## Daphnia magna Dehydrogenase/reductase SDR family member (APZ42_030519) [A0A0P5JZ28]

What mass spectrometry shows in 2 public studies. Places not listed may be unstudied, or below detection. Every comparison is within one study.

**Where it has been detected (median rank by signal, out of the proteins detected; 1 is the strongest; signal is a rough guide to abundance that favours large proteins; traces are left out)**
• gut  #610 of 5000 (1 study)
• whole body  #1300 of 4400 (1 study)
• whole organism  #1100 of 2300 (1 study)